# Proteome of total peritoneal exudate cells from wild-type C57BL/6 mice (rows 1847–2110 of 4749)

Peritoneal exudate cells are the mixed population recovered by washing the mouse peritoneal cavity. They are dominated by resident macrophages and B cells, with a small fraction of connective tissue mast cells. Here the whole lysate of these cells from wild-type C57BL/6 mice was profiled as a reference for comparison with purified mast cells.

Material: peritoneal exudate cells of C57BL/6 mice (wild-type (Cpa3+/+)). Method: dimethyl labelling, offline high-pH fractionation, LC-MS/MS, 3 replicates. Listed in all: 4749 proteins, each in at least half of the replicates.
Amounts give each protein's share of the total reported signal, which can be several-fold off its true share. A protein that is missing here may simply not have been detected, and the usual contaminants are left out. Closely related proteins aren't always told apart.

Zmpste24 (CAAX prenyl protease 1 homolog): 39 ppm; Clip2 (CAP-Gly domain-containing linker protein 2): 39 ppm; Spag9 (C-Jun-amino-terminal kinase-interacting protein 4): 39 ppm; Prps2 (Ribose-phosphate pyrophosphokinase 2): 39 ppm, found in 2 of 3; Col1a1 (Collagen alpha-1(I) chain): 39 ppm, found in 2 of 3; Ifi35 (Interferon-induced 35 kDa protein homolog): 39 ppm; Hk2 (Hexokinase-2): 39 ppm; Maob (Amine oxidase [flavin-containing] B): 39 ppm; Znf22 (Zinc finger protein 22): 39 ppm; Arfgap2 (ADP-ribosylation factor GTPase-activating protein 2): 39 ppm; Ech1 (Delta(3,5)-Delta(2,4)-dienoyl-CoA isomerase, mitochondrial): 39 ppm; Gphn (Gephyrin): 39 ppm; Ssbp1 (Single-stranded DNA-binding protein, mitochondrial): 39 ppm; Tmcc1 (Transmembrane and coiled-coil domains protein 1): 39 ppm; Tbc1d5 (TBC1 domain family member 5): 39 ppm; Mthfs (5-formyltetrahydrofolate cyclo-ligase): 39 ppm; Glipr2 (Golgi-associated plant pathogenesis-related protein 1): 39 ppm; Ndufb7 (NADH dehydrogenase [ubiquinone] 1 beta subcomplex subunit 7): 39 ppm; Nfatc1 (Nuclear factor of activated T-cells, cytoplasmic 1): 39 ppm.
Edf1 (Endothelial differentiation-related factor 1): 39 ppm; Slc4a1 (Band 3 anion transport protein): 39 ppm; Atp6v1f (V-type proton ATPase subunit F): 39 ppm; Chordc1 (Cysteine and histidine-rich domain-containing protein 1): 39 ppm; Ripk1 (Receptor-interacting serine/threonine-protein kinase 1): 39 ppm; Sumf1 (Formylglycine-generating enzyme): 39 ppm; Rai14 (Ankycorbin): 39 ppm; Ptprj (Receptor-type tyrosine-protein phosphatase eta): 39 ppm; Cul5 (Cullin-5): 38 ppm; Marcksl1 (MARCKS-related protein): 38 ppm; Sephs1 (Selenide, water dikinase 1): 38 ppm; Cherp (Calcium homeostasis endoplasmic reticulum protein): 38 ppm; Tap1 (Antigen peptide transporter 1): 38 ppm; Cops5 (COP9 signalosome complex subunit 5): 38 ppm; Slc25a13 (Electrogenic aspartate/glutamate antiporter SLC25A13, mitochondrial): 38 ppm; Aldh4a1 (Delta-1-pyrroline-5-carboxylate dehydrogenase, mitochondrial): 38 ppm; Eml2 (Echinoderm microtubule-associated protein-like 2): 38 ppm; Rpa1 (Replication protein A 70 kDa DNA-binding subunit): 38 ppm; Nme1 (Nucleoside diphosphate kinase A): 38 ppm.
Sdf2l1 (Stromal cell-derived factor 2-like protein 1): 38 ppm; Camk1 (Calcium/calmodulin-dependent protein kinase type 1): 38 ppm; Arsa (Arylsulfatase A): 38 ppm; Synj1 (Synaptojanin-1): 38 ppm; Cyria (CYFIP-related Rac1 interactor A): 38 ppm; Smpdl3a (Cyclic GMP-AMP phosphodiesterase SMPDL3A): 38 ppm; Pik3r1 (Phosphatidylinositol 3-kinase regulatory subunit alpha): 38 ppm; Rab27b (Ras-related protein Rab-27B): 38 ppm; Diaph2 (Protein diaphanous homolog 2): 38 ppm; Hmgb3 (High mobility group protein B3): 38 ppm; Manba (Beta-mannosidase): 38 ppm; Aspa (Aspartoacylase): 37 ppm; Cpox (Oxygen-dependent coproporphyrinogen-III oxidase, mitochondrial): 37 ppm; Entpd1 (Ectonucleoside triphosphate diphosphohydrolase 1): 37 ppm; Vps36 (Vacuolar protein-sorting-associated protein 36): 37 ppm; Nit2 (Omega-amidase NIT2): 37 ppm; Trmt112 (Multifunctional methyltransferase subunit TRM112-like protein): 37 ppm; Nhp2 (H/ACA ribonucleoprotein complex subunit 2): 37 ppm; Dis3 (Exosome complex exonuclease RRP44): 37 ppm.
Ube2d2 (Ubiquitin-conjugating enzyme E2 D2): 37 ppm; Eef1e1 (Eukaryotic translation elongation factor 1 epsilon-1): 37 ppm; Rin3 (Ras and Rab interactor 3): 37 ppm; Unc13d (Protein unc-13 homolog D): 37 ppm; Rftn1 (Raftlin): 37 ppm; Uchl5 (Ubiquitin carboxyl-terminal hydrolase isozyme L5): 37 ppm; Gas7 (Growth arrest-specific protein 7): 37 ppm; Rassf2 (Ras association domain-containing protein 2): 37 ppm; Nmral1 (NmrA-like family domain-containing protein 1): 37 ppm; Bag5 (BAG family molecular chaperone regulator 5): 37 ppm; Ripk3 (Receptor-interacting serine/threonine-protein kinase 3): 37 ppm; Pdcd11 (Protein RRP5 homolog): 37 ppm; Mapkapk2 (MAP kinase-activated protein kinase 2): 37 ppm; Sel1l (Protein sel-1 homolog 1): 37 ppm; Ublcp1 (Ubiquitin-like domain-containing CTD phosphatase 1): 37 ppm; Abraxas2 (BRISC complex subunit Abraxas 2): 37 ppm; Irak4 (Interleukin-1 receptor-associated kinase 4): 37 ppm; Srp14 (Signal recognition particle 14 kDa protein): 37 ppm; Cd2 (T-cell surface antigen CD2): 37 ppm.
Edc4 (Enhancer of mRNA-decapping protein 4): 36 ppm; Tbxas1 (Thromboxane-A synthase): 36 ppm, found in 2 of 3; Myo9b (Unconventional myosin-IXb): 36 ppm; Ogfr (Opioid growth factor receptor): 36 ppm; Rnf40 (E3 ubiquitin-protein ligase BRE1B): 36 ppm; Sf3b6 (Splicing factor 3B subunit 6): 36 ppm; Slc44a2 (Choline transporter-like protein 2): 36 ppm; Pmpcb (Mitochondrial-processing peptidase subunit beta): 36 ppm; Afg2a (ATPase family gene 2 protein homolog A): 36 ppm; Marco (Macrophage receptor MARCO): 36 ppm; Nup50 (Nuclear pore complex protein Nup50): 36 ppm; Ndufs5 (NADH dehydrogenase [ubiquinone] iron-sulfur protein 5): 36 ppm; Irgq (Immunity-related GTPase family Q protein): 36 ppm; Psat1 (Phosphoserine aminotransferase): 36 ppm; Eps8 (Epidermal growth factor receptor kinase substrate 8): 36 ppm; Dock10 (Dedicator of cytokinesis protein 10): 36 ppm; Gfus (GDP-L-fucose synthase): 36 ppm; Pxn (Paxillin): 36 ppm; Rtf1 (RNA polymerase-associated protein RTF1 homolog): 36 ppm.
Iscu (Iron-sulfur cluster assembly enzyme ISCU): 35 ppm; Coq9 (Ubiquinone biosynthesis protein COQ9, mitochondrial): 35 ppm; Csnk2a1 (Casein kinase II subunit alpha): 35 ppm; Smap (Small acidic protein): 35 ppm; Nhsl2 (NHS-like protein 2): 35 ppm; Vamp7 (Vesicle-associated membrane protein 7): 35 ppm; Oxsr1 (Serine/threonine-protein kinase OSR1): 35 ppm; Rbm5 (RNA-binding protein 5): 35 ppm; Cdkn1b (Cyclin-dependent kinase inhibitor 1B): 35 ppm; Dynlrb1 (Dynein light chain roadblock-type 1): 35 ppm; Rap2b (Ras-related protein Rap-2b): 35 ppm; Acyp1 (Acylphosphatase-1): 35 ppm; Dbt (Lipoamide acyltransferase component of branched-chain alpha-keto acid dehydrogenase complex, mitochondrial): 35 ppm; Thyn1 (Thymocyte nuclear protein 1): 35 ppm; Aimp2 (Aminoacyl tRNA synthase complex-interacting multifunctional protein 2): 35 ppm; Dnttip2 (Deoxynucleotidyltransferase terminal-interacting protein 2): 35 ppm; Xpnpep1 (Xaa-Pro aminopeptidase 1): 35 ppm; Pdcl3 (Phosducin-like protein 3): 35 ppm; Trappc8 (Trafficking protein particle complex 8): 35 ppm.
Fkbp8 (Peptidyl-prolyl cis-trans isomerase FKBP8): 35 ppm; Tsfm (Elongation factor Ts, mitochondrial): 35 ppm; Pycr3 (Pyrroline-5-carboxylate reductase 3): 35 ppm; Tacc1 (Transforming acidic coiled-coil-containing protein 1): 35 ppm; Tbk1 (Serine/threonine-protein kinase TBK1): 35 ppm; Rbm12 (RNA-binding protein 12): 35 ppm; Wdr5 (WD repeat-containing protein 5): 35 ppm; Esyt2 (Extended synaptotagmin-2): 35 ppm; Cars1 (Cysteine--tRNA ligase, cytoplasmic): 35 ppm; Sipa1 (Signal-induced proliferation-associated protein 1): 35 ppm; Nelfb (Negative elongation factor B): 34 ppm; Hgs (Hepatocyte growth factor-regulated tyrosine kinase substrate): 34 ppm; Golga4 (Golgin subfamily A member 4): 34 ppm; Exoc7 (Exocyst complex component 7): 34 ppm; Tom1 (Target of Myb1 membrane trafficking protein): 34 ppm; Lxn (Latexin): 34 ppm; Huwe1 (E3 ubiquitin-protein ligase HUWE1): 34 ppm; Psme3 (Proteasome activator complex subunit 3): 34 ppm; Psmd14 (26S proteasome non-ATPase regulatory subunit 14): 34 ppm.
Snx27 (Sorting nexin-27): 34 ppm; Tmem109 (Voltage-gated monoatomic cation channel TMEM109): 34 ppm; Bltp1 (Bridge-like lipid transfer protein family member 1): 34 ppm; Gng2 (Guanine nucleotide-binding protein G(I)/G(S)/G(O) subunit gamma-2): 34 ppm; Bri3bp (BRI3-binding protein): 34 ppm; Mark2 (Serine/threonine-protein kinase MARK2): 34 ppm; Dnmt1 (DNA (cytosine-5)-methyltransferase 1): 34 ppm; Mogs (Mannosyl-oligosaccharide glucosidase): 34 ppm; Brk1 (Protein BRICK1): 34 ppm; Hvcn1 (Voltage-gated hydrogen channel 1): 34 ppm; Naaa (N-acylethanolamine-hydrolyzing acid amidase): 34 ppm, found in 2 of 3; Rab5b (Ras-related protein Rab-5B): 34 ppm; Ergic1 (Endoplasmic reticulum-Golgi intermediate compartment protein 1): 33 ppm; Cul1 (Cullin-1): 33 ppm; Gatad2a (Transcriptional repressor p66 alpha): 33 ppm; Fndc3a (Fibronectin type-III domain-containing protein 3A): 33 ppm; Card9 (Caspase recruitment domain-containing protein 9): 33 ppm; Sec23a (Protein transport protein Sec23A): 33 ppm; Pmpca (Mitochondrial-processing peptidase subunit alpha): 33 ppm.
Ube3a (Ubiquitin-protein ligase E3A): 33 ppm; Ap1g2 (AP-1 complex subunit gamma-like 2): 33 ppm; Naa50 (N-alpha-acetyltransferase 50): 33 ppm; Rbbp7 (Histone-binding protein RBBP7): 33 ppm; Smap2 (Stromal membrane-associated protein 2): 33 ppm; Fcho2 (F-BAR domain only protein 2): 33 ppm; Yy1 (Transcriptional repressor protein YY1): 33 ppm; Lsm3 (U6 snRNA-associated Sm-like protein LSm3): 33 ppm; Urb2 (URB2 ribosome biogenesis 2 homolog (S. cerevisiae)): 33 ppm; Txnrd2 (Thioredoxin reductase 2, mitochondrial): 33 ppm; Cpsf2 (Cleavage and polyadenylation specificity factor subunit 2): 33 ppm; Man2b2 (Epididymis-specific alpha-mannosidase): 33 ppm; Ripor2 (Rho family-interacting cell polarization regulator 2): 33 ppm; Nat10 (RNA cytidine acetyltransferase): 33 ppm; Ppp1r9b (Neurabin-2): 33 ppm; Eif2a (Eukaryotic translation initiation factor 2A): 33 ppm; Cdk5rap3 (CDK5 regulatory subunit-associated protein 3): 33 ppm; Mcm5 (DNA replication licensing factor MCM5): 33 ppm; Ctbp2 (C-terminal-binding protein 2): 33 ppm.
Sympk (Symplekin): 33 ppm; Bud31 (Protein BUD31 homolog): 33 ppm; Pdcd5 (Programmed cell death protein 5): 32 ppm; Cyth4 (Cytohesin-4): 32 ppm; U2surp (U2 snRNP-associated SURP motif-containing protein): 32 ppm; Plrg1 (Pleiotropic regulator 1): 32 ppm; Gabpa (GA-binding protein alpha chain): 32 ppm; Exoc4 (Exocyst complex component 4): 32 ppm; Sord (Sorbitol dehydrogenase): 32 ppm; Tnks1bp1 (182 kDa tankyrase-1-binding protein): 32 ppm; Ahsg (Alpha-2-HS-glycoprotein): 32 ppm, found in 2 of 3; Uap1 (UDP-N-acetylhexosamine pyrophosphorylase): 32 ppm; Elp1 (Elongator complex protein 1): 32 ppm; Rer1 (Protein RER1): 32 ppm; Eif4g3 (Eukaryotic translation initiation factor 4 gamma 3): 32 ppm; Golga5 (Golgin subfamily A member 5): 32 ppm; Nxf1 (Nuclear RNA export factor 1): 32 ppm; Tmt1a (Methyltransferase like 7A1): 32 ppm; Preb (Guanine nucleotide-exchange factor SEC12): 32 ppm.
Lcp2 (Lymphocyte cytosolic protein 2): 32 ppm; Nptn (Neuroplastin): 32 ppm; Dnajb4 (DnaJ homolog subfamily B member 4): 32 ppm; Atrx (Transcriptional regulator ATRX): 32 ppm; Gna13 (Guanine nucleotide-binding protein subunit alpha-13): 32 ppm; Tmed4 (Transmembrane emp24 domain-containing protein 4): 31 ppm; Adam10 (Disintegrin and metalloproteinase domain-containing protein 10): 31 ppm; Vps26b (Vacuolar protein sorting-associated protein 26B): 31 ppm; Vps52 (Vacuolar protein sorting-associated protein 52 homolog): 31 ppm; Htra2 (Serine protease HTRA2, mitochondrial): 31 ppm; Myh10 (Myosin-10): 31 ppm, found in 2 of 3; Adprs (ADP-ribosylhydrolase ARH3): 31 ppm; Rel (Proto-oncogene c-Rel): 31 ppm; Nifk (MKI67 FHA domain-interacting nucleolar phosphoprotein): 31 ppm; Ap3m1 (AP-3 complex subunit mu-1): 31 ppm; Ndufs8 (NADH dehydrogenase [ubiquinone] iron-sulfur protein 8, mitochondrial): 31 ppm; Exoc3 (Exocyst complex component 3): 31 ppm; Cpt2 (Carnitine O-palmitoyltransferase 2, mitochondrial): 31 ppm; Dennd4c (DENN domain-containing protein 4C): 31 ppm.
Babam1 (BRISC and BRCA1-A complex member 1): 31 ppm; Zfr (Zinc finger RNA-binding protein): 31 ppm; Ylpm1 (YLP motif-containing protein 1): 31 ppm; Snrpf (Small nuclear ribonucleoprotein F): 31 ppm, found in 2 of 3; Def6 (Differentially expressed in FDCP 6): 31 ppm; Apip (Methylthioribulose-1-phosphate dehydratase): 31 ppm; Rab5a (Ras-related protein Rab-5A): 31 ppm; Rab35 (Ras-related protein Rab-35): 31 ppm; Ktn1 (Kinectin): 31 ppm; Abcb7 (Iron-sulfur clusters transporter ABCB7, mitochondrial): 31 ppm; Tbc1d15 (TBC1 domain family member 15): 31 ppm; Jmjd6 (Bifunctional arginine demethylase and lysyl-hydroxylase JMJD6): 31 ppm, found in 2 of 3; Cops7a (COP9 signalosome complex subunit 7a): 31 ppm; Zc3h18 (Zinc finger CCCH domain-containing protein 18): 31 ppm; Ifi205b (Interferon-activable protein 205-B): 31 ppm; Ybx3 (Y-box-binding protein 3): 30 ppm; Pnpo (Pyridoxine-5'-phosphate oxidase): 30 ppm; Renbp (N-acylglucosamine 2-epimerase): 30 ppm; Dhrs4 (Dehydrogenase/reductase SDR family member 4): 30 ppm.
Surf4 (Surfeit locus protein 4): 30 ppm; Tial1 (Nucleolysin TIAR): 30 ppm; Ndufb3 (NADH dehydrogenase [ubiquinone] 1 beta subcomplex subunit 3): 30 ppm; Pon2 (Serum paraoxonase/arylesterase 2): 30 ppm; Get3 (ATPase GET3): 30 ppm; Enah (Protein enabled homolog): 30 ppm; Ufl1 (E3 UFM1-protein ligase 1): 30 ppm; Epb41 (Protein 4.1): 30 ppm; Sfr1 (Swi5-dependent recombination DNA repair protein 1 homolog): 30 ppm; Arap2 (Arf-GAP with Rho-GAP domain, ANK repeat and PH domain-containing protein 2): 30 ppm, found in 2 of 3; Ddt (D-dopachrome decarboxylase): 30 ppm; Apoa4 (Apolipoprotein A-IV): 30 ppm; Serpina1c/Serpina1a (Alpha-1-antitrypsin 1-3): 30 ppm; Cd40 (Tumor necrosis factor receptor superfamily member 5): 30 ppm; Ldah (Lipid droplet-associated hydrolase): 30 ppm; Ddx27 (Probable ATP-dependent RNA helicase DDX27): 30 ppm; Dhdh (Trans-1,2-dihydrobenzene-1,2-diol dehydrogenase): 30 ppm; Cul4b (Cullin-4B): 30 ppm; Akr1c13 (Aldo-keto reductase family 1 member C13): 30 ppm.
Anp32e (Acidic leucine-rich nuclear phosphoprotein 32 family member E): 30 ppm; Gng12 (Guanine nucleotide-binding protein G(I)/G(S)/G(O) subunit gamma-12): 30 ppm; Smarca2 (SWI/SNF-related matrix-associated actin-dependent regulator of chromatin subfamily A member 2): 30 ppm; Nadk (NAD kinase): 30 ppm; Crk (Adapter molecule crk): 30 ppm; Fhl3 (Four and a half LIM domains protein 3): 30 ppm; Abhd12 (Lysophosphatidylserine lipase ABHD12): 30 ppm; Rbm28 (RNA-binding protein 28): 30 ppm; Cpsf7 (Cleavage and polyadenylation specificity factor subunit 7): 30 ppm; Ptrhd1 (Putative peptidyl-tRNA hydrolase PTRHD1): 30 ppm; Pgm3 (Phosphoacetylglucosamine mutase): 29 ppm; Tmco1 (Calcium load-activated calcium channel): 29 ppm; Alg5 (Dolichyl-phosphate beta-glucosyltransferase): 29 ppm; Strn3 (Striatin-3): 29 ppm; Ampd2 (AMP deaminase 2): 29 ppm; Serpinb9 (Leukocyte elastase inhibitor): 29 ppm; Prrc2a (Protein PRRC2A): 29 ppm.